## FBA6 Fructose-bisphosphate aldolase 6, cytosolic, Arabidopsis thaliana [Q9SJQ9]

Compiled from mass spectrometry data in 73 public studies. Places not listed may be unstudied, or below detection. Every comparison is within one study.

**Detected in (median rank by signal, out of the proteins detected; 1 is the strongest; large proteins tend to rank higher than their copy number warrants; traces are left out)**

• cell suspension culture [#15 of 4800 (1 study)]
• cultured cells [#26 of 3500 (3 studies, 1 to 200)]
• seedling (Arabidopsis thaliana with Actinacidiphila cocklensis) [#64 of 2400 (1 study)]
• seedling (Arabidopsis thaliana with Actinacidiphila bryophytorum) [#64 of 2400 (1 study)]
• whole plant [#160 of 4600 (5 studies, 22 to 1100)]
• root [#170 of 4800 (7 studies, 130 to 1100)]
• seed [#120 of 1400 (3 studies, 84 to 220)]
• dry seed [#170 of 2800 (1 study)]
• seedling [#200 of 3800 (19 studies, middle half 100 to 320)]
• leaf epidermis [#200 of 3700 (1 study)]
• shoot [#360 of 4100 (6 studies, 180 to 630)]
• leaf epidermis (Arabidopsis thaliana with Fusarium graminearum) [#410 of 3600 (1 study)]
• embryo [#340 of 1900 (1 study)]
• leaf [#360 of 2100 (17 studies, middle half 220 to 440)]
• rosette [#590 of 2500 (5 studies, 170 to 1400)]
• mature pollen [#870 of 3700 (1 study)]

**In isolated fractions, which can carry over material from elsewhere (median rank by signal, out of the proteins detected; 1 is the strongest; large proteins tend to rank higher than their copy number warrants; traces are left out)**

• cell suspension culture, soluble fraction [#39 of 6000 (1 study)]
• seed, polysomes [#150 of 5300 (1 study)]
• seed, monosomes [#350 of 6300 (1 study)]
• leaf, membranes [#270 of 2600 (1 study)]
• hypocotyl, cytosol [#300 of 2900 (1 study)]
• leaf apoplast, apoplastic fluid [#270 of 1800 (1 study)]
• leaf apoplast, apoplastic fluid (Arabidopsis thaliana with Albugo laibachii) [#320 of 2000 (1 study)]
• leaf, apoplastic fluid [#280 of 1300 (1 study)]
• cotyledon, soluble fraction [#320 of 1800 (1 study)]
• shoot, thylakoids [#460 of 2600 (1 study)]
• cultured cells, clathrin-coated vesicles [#530 of 3400 (1 study)]
• leaf apoplast, apoplastic fluid (Arabidopsis thaliana with Albugo candida) [#500 of 2000 (1 study)]

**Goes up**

• imbibed (48 h) vs after-ripened seeds, monosomal fraction [seeds of Arabidopsis thaliana accession Cvi-0]: 2.1-fold (n=3)
• Cvi-0 vs Col-0, imbibed seeds, monosomal fraction [seeds of Arabidopsis thaliana accession Cvi-0 vs seeds of Arabidopsis thaliana accession Col-0]: 3.3-fold (n=3)
• Cvi-0 vs Col-0, imbibed seeds, polysomal fraction [seeds of Arabidopsis thaliana accession Cvi-0 vs seeds of Arabidopsis thaliana accession Col-0]: 2.9-fold (n=3)
• gun1-101 clpc1 double mutant (20 days) vs wild type (11 days) [seedlings of Arabidopsis thaliana Col-0]: 1.7-fold (n=3)

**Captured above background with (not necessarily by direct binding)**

• MKK1-TurboID pull-down vs TurboID alone [streptavidin-enriched biotinylated proteins from aerial parts of estradiol-induced transgenic Arabidopsis thaliana plants]: 4.9-fold (n=3)
• MKK2-TurboID pull-down vs TurboID alone [streptavidin-enriched biotinylated proteins from aerial parts of estradiol-induced transgenic Arabidopsis thaliana plants]: 2.8-fold (n=3)
• PNET1-TurboID pull-down vs wild type [streptavidin pull-downs of biotinylated proteins from 4-day-old Arabidopsis thaliana seedlings]: quantified only in PNET1-TurboID (n=2)